**Protein content of the lumbar spinal cord in tumor-free, vehicle-treated female C57BL/6J mice (rows 1–315 of 3470)**

Lumbar spinal cord segments (L4–L6) were collected from adult female C57BL/6J mice that carried no tumor and had received four injections of the paclitaxel vehicle, a mixture of ethanol, kolliphor and water. They are the baseline group of a study of paclitaxel-induced peripheral neuropathy in mice with and without transplanted breast tumors. The tissue was homogenized whole, and proteins were quantified by label-free data-independent mass spectrometry.

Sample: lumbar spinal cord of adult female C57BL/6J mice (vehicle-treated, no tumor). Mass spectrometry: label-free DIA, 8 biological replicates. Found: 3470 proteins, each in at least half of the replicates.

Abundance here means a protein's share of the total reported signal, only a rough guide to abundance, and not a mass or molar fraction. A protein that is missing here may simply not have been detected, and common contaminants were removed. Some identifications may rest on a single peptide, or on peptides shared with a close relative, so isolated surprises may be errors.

Gene	Amount (%)	Found in
Tuba1b	4.1	8/8
Actb	3	8/8
Ckb	2	8/8
Tubb4b	1.8	8/8
Nefl	1.6	8/8
Mbp	1.4	8/8
Gapdh	1.4	8/8
Nefm	1.4	8/8
Pkm	1.2	8/8
Ywhag	1.1	8/8
Mdh1	1.1	8/8
Dpysl2	1.1	8/8
Calm1/Calm2/Calm3	1	8/8
H4c1	0.84	8/8
Gfap	0.77	8/8
Aldoa	0.74	8/8
Mdh2	0.68	8/8
Ywhaz	0.66	8/8
Eno2	0.66	8/8
Ldhb	0.62	8/8
Uchl1	0.61	8/8
Aldoc	0.59	8/8
H2ax	0.58	8/8
Nefh	0.58	8/8
Plp1	0.54	8/8
Hspa8	0.53	8/8
Got1	0.51	8/8
Atp1a2	0.49	8/8
Pebp1	0.48	8/8
Atp5f1a	0.47	8/8
Ppia	0.46	8/8
Atp5f1b	0.45	8/8
Glul	0.45	8/8
Ldha	0.43	8/8
Eno1	0.42	8/8
Tpi1	0.42	8/8
Cfl1	0.41	8/8
Ca2	0.4	8/8
Tubb2a	0.4	8/8
Aco2	0.4	8/8
Tubb3	0.39	8/8
Got2	0.38	8/8
Pgam1	0.38	8/8
Mif	0.37	8/8
Crmp1	0.37	8/8
Hsp90ab1	0.37	8/8
Tuba4a	0.37	8/8
Sncb	0.33	8/8
Ckmt1	0.32	8/8
Dbi	0.32	8/8
Sod1	0.31	8/8
Cnp	0.31	8/8
Calb2	0.3	8/8
H2bc7/H2bc14/H2bc3/…	0.29	8/8
Stxbp1	0.29	8/8
Pgk1	0.28	8/8
Ina	0.28	8/8
H3-5/H3-3a	0.27	8/8
Prdx6	0.27	8/8
Eef1a2	0.26	8/8
Prdx5	0.26	8/8
Cltc	0.26	8/8
Ckm	0.24	8/8
Abat	0.23	8/8
Ywhae	0.23	8/8
Tubb5	0.22	8/8
Tubb4a	0.22	8/8
Atp6v1b2	0.22	8/8
Pygm	0.22	8/8
Hspe1	0.21	8/8
Atp1b1	0.21	8/8
Prdx2	0.21	8/8
Glud1	0.2	8/8
Ywhaq	0.2	8/8
Anxa5	0.19	8/8
Cox6b1	0.19	8/8
Nsf	0.19	8/8
Gstm7	0.19	8/8
Nme1	0.19	8/8
Gdi1	0.19	8/8
Tkt	0.18	8/8
Arhgdia	0.18	8/8
Hsp90aa1	0.18	8/8
Acot7	0.17	8/8
Prdx1	0.17	8/8
Cs	0.17	8/8
Pygb	0.17	8/8
Vcp	0.17	8/8
Gpi	0.16	8/8
Sirt2	0.16	8/8
Idh3a	0.16	8/8
Ywhab	0.16	8/8
Atp6v1a	0.16	8/8
Ndrg2	0.15	8/8
Gstm1	0.15	8/8
Gdi2	0.15	8/8
Fabp5	0.15	8/8
Dnm1	0.15	8/8
H2ac20/Hist2h2aa1	0.14	8/8
Tubb2b	0.14	8/8
Gnb2	0.14	8/8
Tppp3	0.13	8/8
Pcp4	0.13	8/8
Dpysl3	0.12	8/8
Hint1	0.12	8/8
Hspd1	0.12	8/8
Gltp	0.12	8/8
Mag	0.12	8/8
Qdpr	0.12	8/8
Atp5f1d	0.12	8/8
Fkbp1a	0.12	8/8
Syn1	0.11	8/8
Ywhah	0.11	8/8
Ube2n	0.11	8/8
Sptan1	0.11	8/8
Sh3gl2	0.11	8/8
Pfkm	0.11	8/8
Atp1a3	0.11	8/8
S100b	0.11	8/8
Tnr	0.11	8/8
Ahcyl1	0.1	8/8
Pcsk1n	0.1	8/8
Rps27a	0.1	8/8
Ppp3ca	0.099	8/8
Pdha1	0.098	8/8
Lrrfip2	0.098	8/8
Glo1	0.098	8/8
Dynll2	0.096	8/8
Clta	0.096	8/8
Pfn2	0.095	8/8
Sucla2	0.094	8/8
Sod2	0.092	8/8
Tpm1	0.09	8/8
H1-4	0.09	8/8
Pls3	0.09	8/8
Uqcrc1	0.09	8/8
Hspa1a	0.089	8/8
Cycs	0.089	8/8
Gnao1	0.089	8/8
Slc1a2	0.089	8/8
Skp1	0.087	8/8
Atp5pd	0.087	8/8
Map1b	0.087	8/8
Tppp	0.086	8/8
Uqcrc2	0.086	8/8
Septin7	0.086	8/8
Stx1b	0.086	8/8
Eef1a1	0.085	8/8
Gstp1	0.085	8/8
Vim	0.084	8/8
Ndufa4	0.084	8/8
Anxa6	0.084	8/8
Hspa4l	0.083	8/8
Uba1	0.082	8/8
Vamp2	0.081	8/8
Uqcrh	0.081	8/8
Tagln3	0.078	8/8
Stmn1	0.078	8/8
Ube2v2	0.077	8/8
Ak1	0.077	8/8
Cadps	0.076	8/8
Pfn1	0.076	8/8
Pdhb	0.075	8/8
Dstn	0.075	8/8
Map1a	0.075	8/8
Atp5po	0.074	8/8
Acly	0.074	8/8
Stip1	0.074	8/8
Fbxo2	0.074	8/8
Hspa12a	0.074	8/8
Map2	0.073	8/8
Hspa4	0.072	8/8
Gpd1	0.072	8/8
Bcan	0.072	8/8
Ran	0.072	8/8
Hnrnpa2b1	0.071	8/8
Sptbn1	0.071	8/8
Cox5a	0.071	8/8
Ndufs1	0.07	8/8
Aldh5a1	0.07	8/8
Fscn1	0.07	8/8
Ddah1	0.07	8/8
Txn	0.07	8/8
Mapk15	0.069	8/8
Fh	0.069	8/8
Epb41l3	0.069	8/8
H1-2	0.069	8/8
Gnai2	0.067	8/8
Pgm1	0.067	8/8
Ogdh	0.067	8/8
Atp6v1e1	0.067	8/8
Mapt	0.067	8/8
Impa1	0.065	8/8
Dlat	0.065	8/8
Sdha	0.064	8/8
Syngr3	0.064	8/8
Slc25a4	0.064	8/8
Map1lc3a	0.064	8/8
Snap91	0.064	8/8
Apoa1	0.063	8/8
Hnrnpk	0.063	8/8
Atp5me	0.063	8/8
Acat1	0.062	8/8
Otub1	0.062	8/8
Rida	0.062	8/8
Hspa9	0.062	8/8
Pacsin1	0.062	8/8
Pea15	0.062	8/8
Dld	0.061	8/8
Cltb	0.06	8/8
Psat1	0.06	8/8
Mapre3	0.06	8/8
Aldh2	0.06	8/8
Fabp3	0.06	8/8
Cfl2	0.059	8/8
Eef2	0.059	8/8
Wdr1	0.059	8/8
Pafah1b1	0.058	8/8
Rpl13	0.058	8/8
Hdhd2	0.058	8/8
Dync1h1	0.057	8/8
Ncdn	0.057	8/8
Pgp	0.057	8/8
Amph	0.057	8/8
Idh3g	0.057	8/8
Thy1	0.056	8/8
Cand1	0.056	8/8
Eef1g	0.056	8/8
Suclg1	0.055	8/8
Phgdh	0.055	8/8
Sncg	0.055	8/8
Rab8a	0.055	8/8
Taldo1	0.055	8/8
Atp6v0d1	0.054	8/8
Gatd3	0.054	8/8
Ptprz1	0.054	8/8
Pcbp2	0.054	8/8
Ap2a1	0.054	8/8
Dynlrb1	0.054	8/8
Ppp2r1a	0.053	8/8
Dlst	0.053	8/8
Pafah1b2	0.053	8/8
Usp5	0.053	8/8
Actr1a	0.053	8/8
Tufm	0.053	8/8
Pura	0.052	8/8
Arf1	0.052	8/8
Pdia3	0.051	8/8
Pcbp1	0.051	8/8
Pfkl	0.051	8/8
Ptprg	0.051	7/8
Gstm5	0.05	8/8
Rap1gds1	0.05	8/8
Rufy3	0.05	8/8
Syt2	0.05	8/8
Ptges3	0.049	8/8
Vat1l	0.049	8/8
Map6	0.049	8/8
Gnb1	0.049	8/8
Akr1a1	0.049	8/8
Atp5pf	0.049	8/8
Psap	0.048	8/8
Psma7	0.048	8/8
Fkbp1b	0.048	8/8
Kif5c	0.047	8/8
Mapk3	0.047	8/8
Csrp1	0.047	8/8
Septin2	0.047	8/8
Atp5f1c	0.046	8/8
Rab3a	0.045	8/8
Ap2b1	0.045	8/8
Map4	0.045	8/8
Ppp2cb	0.045	8/8
Capza2	0.045	8/8
Asrgl1	0.045	8/8
Atp6v0a1	0.045	8/8
Gsta3	0.045	8/8
Park7	0.045	8/8
Etfa	0.044	8/8
Cct3	0.044	8/8
Psmb6	0.044	8/8
Dpysl5	0.044	8/8
Cct8	0.044	8/8
Akr1b1	0.044	8/8
Prph	0.043	8/8
Prdx3	0.043	8/8
Ap2m1	0.043	8/8
Slc6a11	0.043	8/8
Klc1	0.042	8/8
Syn2	0.042	8/8
Pygl	0.042	8/8
Ndrg1	0.042	8/8
Ca3	0.041	8/8
Rplp2	0.041	8/8
Idh1	0.041	8/8
Rps8	0.041	8/8
Gmfb	0.041	8/8
Uqcrfs1	0.041	8/8
Eno3	0.04	8/8
Npepps	0.04	8/8
Hnrnpd	0.04	8/8
Ctsd	0.04	8/8
Psmb2	0.04	8/8
Lgals1	0.04	8/8
Sdhb	0.04	8/8
Hspa5	0.04	8/8
Cbr1	0.04	8/8
Bin1	0.04	8/8
Atp6v1d	0.039	8/8
Cd81	0.039	8/8
Rpsa	0.039	8/8
Msn	0.039	8/8
Ermn	0.039	8/8
S100a6	0.039	8/8
Atp1b2	0.039	8/8

The list is clearly nervous tissue: neurofilament light, medium and heavy chains, myelin basic protein and proteolipid protein from white matter, and glial fibrillary acidic protein and glutamine synthetase from astrocytes sit alongside tubulins and glycolytic enzymes.